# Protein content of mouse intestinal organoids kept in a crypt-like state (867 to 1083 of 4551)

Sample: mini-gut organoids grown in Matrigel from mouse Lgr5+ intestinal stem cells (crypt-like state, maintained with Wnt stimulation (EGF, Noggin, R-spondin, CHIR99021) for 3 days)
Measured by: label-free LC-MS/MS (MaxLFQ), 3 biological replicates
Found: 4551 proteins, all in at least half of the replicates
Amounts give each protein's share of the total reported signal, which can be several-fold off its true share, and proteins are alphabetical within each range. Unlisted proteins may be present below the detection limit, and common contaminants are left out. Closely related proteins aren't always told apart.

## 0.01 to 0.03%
Abcb1a [P21447]; Abcf1 [Q6P542]; Acot9/Acot10 [Q9R0X4]; Acsl3 [Q9CZW4]; Actr1a [P61164]; Adsl [P54822]; Adss2 [P46664]; Afdn [Q9QZQ1]; Agps [Q8C0I1]; Aimp2 [Q8R010]; Akr1b8 [P45377]; Aldh1a1 [P24549]; Aldh1l1 [Q8R0Y6]; Aldh3a2 [P47740]; Aldh5a1 [Q8BWF0]; Anxa10 [Q9QZ10]; Ap2a2 [P17427]; Apex1 [P28352]; Api5 [O35841]; Arf4 [P61750]; Arpc5 [Q9CPW4].
Atp13a1 [Q9EPE9]; Atp5pf [P97450]; Atrx [Q61687]; B4galnt2 [Q09199]; Baz1b [Q9Z277]; Bclaf1 [Q8K019]; Bub3 [Q9WVA3]; Bzw2 [Q91VK1]; Cacybp [Q9CXW3]; Camk2d [Q6PHZ2]; Capza1 [P47753]; Cars1 [Q9ER72]; Cbx5 [Q61686]; Ccar2 [Q8VDP4]; Ccdc47 [Q9D024]; Cd2ap [Q9JLQ0]; Cdc37 [Q61081]; Cenpv [Q9CXS4]; Ces2c [Q91WG0]; Chmp4b [Q9D8B3]; Clic6 [Q8BHB9].
Clint1 [Q99KN9]; Cndp2 [Q9D1A2]; Cnpy2 [Q9QXT0]; Coro1b [Q9WUM3]; Cox6b1 [P56391]; Cox7a2 [P48771]; Cpox [P36552]; Ctbp2 [P56546]; Cyfip1 [Q7TMB8]; Dad1 [P61804]; Dap3 [Q9ER88]; Dazap1 [Q9JII5]; Dbnl [Q62418]; Dctn1 [O08788]; Ddx18 [Q8K363]; Ddx19a [Q61655]; Ddx39a [Q8VDW0]; Ddx6 [P54823]; Decr1 [Q9CQ62]; Dek [Q7TNV0]; Dhrs1 [Q99L04].
Dnajb11 [Q99KV1]; Dnm1l [Q8K1M6]; Dnm2 [P39054]; Dnpep [Q9Z2W0]; Ecpas [Q6PDI5]; Eif1/Eif1b [P48024]; Eif3e [P60229]; Eif3f [Q9DCH4]; Eif4e [P63073]; Emc1 [Q8C7X2]; Eps8l2 [Q99K30]; Eral1 [Q9CZU4]; Erp29 [P57759]; Etf1 [Q8BWY3]; Ewsr1 [Q61545]; Faf2 [Q3TDN2]; Fau [P62862]; Fen1 [P39749]; Fkbp3 [Q62446]; Galk1 [Q9R0N0]; Gcat [O88986].
Glg1 [Q61543]; Glo1 [Q9CPU0]; Glrx3 [Q9CQM9]; Gnb2 [P62880]; Gng12 [Q9DAS9]; Gpa33 [Q9JKA5]; Gtf2i [Q9ESZ8]; Gtpbp4 [Q99ME9]; Hars1 [Q61035]; Hdac1 [O09106]; Hmga1 [P17095]; Hmgn2 [P09602]; Hnrnpll [Q921F4]; Hnrnpul1 [Q8VDM6]; Hp1bp3 [Q3TEA8]; Ide [Q9JHR7]; Ilf2 [Q9CXY6]; Impa1 [O55023]; Inca1 [Q6PKN7]; Iqgap2 [Q3UQ44]; Krt20 [Q9D312].
Lamp2 [P17047]; Larp1 [Q6ZQ58]; Lgals3bp [Q07797]; Lyar [Q08288]; Magoh/Magohb [P61327]; Man2a1 [P27046]; Map2k1 [P31938]; Map4 [P27546]; Mapk3 [Q63844]; Mapre1 [Q61166]; Marcksl1 [P28667]; Mogs [Q80UM7]; Mri1 [Q9CQT1]; Mrpl15 [Q9CPR5]; Mrpl37 [Q921S7]; Mrps22 [Q9CXW2]; Mrps27 [Q8BK72]; Mrps35 [Q8BJZ4]; Mtap [Q9CQ65]; Mtatp8 [P03930]; Mtdh [Q80WJ7].
Mtrex [Q9CZU3]; Nampt [Q99KQ4]; Nans [Q99J77]; Napa [Q9DB05]; Ncapd2 [Q8K2Z4]; Ncln [Q8VCM8]; Ndufa12 [Q7TMF3]; Ndufab1 [Q9CR21]; Ndufv2 [Q9D6J6]; Niban2 [Q8R1F1]; Nup98 [Q6PFD9]; Ociad2 [Q9D8W7]; Odr4 [Q4PJX1]; Ogt [Q8CGY8]; Opa1 [P58281]; Otub1 [Q7TQI3]; Paics [Q9DCL9]; Pdlim5 [Q8CI51]; Pdxdc1 [Q99K01]; Pgrmc1 [O55022]; Pmpca [Q9DC61].
Pnpt1 [Q8K1R3]; Polr2b [Q8CFI7]; Ppm1g [Q61074]; Prdx5 [P99029]; Prxl2a [Q9CYH2]; Psmb1 [O09061]; Psmb4 [P99026]; Psmb6 [Q60692]; Psmb7 [P70195]; Psmd4 [O35226]; Psme1 [P97371]; Ptcd3 [Q14C51]; Ptms [Q9D0J8]; Ptrh2 [Q8R2Y8]; Pycard [Q9EPB4]; Pycr2 [Q922Q4]; Rab5c [P35278]; Rab8a [P55258]; Raver1 [Q9CW46]; Rbbp4 [Q60972]; Rbm39 [Q8VH51].
Rbm47 [Q91WT8]; Rbm8a [Q9CWZ3]; Rpl22l1 [Q9D7S7]; Rps21 [Q9CQR2]; Rrm1 [P07742]; Rrp12 [Q6P5B0]; Rtn3 [Q9ES97]; RTRAF [Q9CQE8]; Sae1 [Q9R1T2]; Samm50 [Q8BGH2]; Sar1b [Q9CQC9]; Sarnp [Q9D1J3]; Sec22b [O08547]; Sec23b [Q9D662]; Sec61b [Q9CQS8]; Septin9 [Q80UG5]; Sf1 [Q64213]; Sgpl1 [Q8R0X7]; Slc25a10 [Q9QZD8]; Smarcc1 [P97496]; Smu1 [Q3UKJ7].
Snrnp40 [Q6PE01]; Snrpa1 [P57784]; Snrpd1 [P62315]; Snrpe [P62305]; Snrpf [P62307]; Spcs2 [Q9CYN2]; Spr [Q64105]; Srrm1 [Q52KI8]; Tgm2 [P21981]; Thop1 [Q8C1A5]; Tm9sf2 [P58021]; Tm9sf3 [Q9ET30]; Tmed2 [Q9R0Q3]; Tmed9 [Q99KF1]; Tomm22 [Q9CPQ3]; Tpp2 [Q64514]; Tsfm [Q9CZR8]; Tuba4a [P68368]; Uba2 [Q9Z1F9]; Ubap2l [Q80X50]; Uchl5 [Q9WUP7].
Ugp2 [Q91ZJ5]; Uhrf1 [Q8VDF2]; Vapb [Q9QY76]; Vat1 [Q62465]; Xpnpep1 [Q6P1B1]; Xrn2 [Q9DBR1]; Yars1 [Q91WQ3].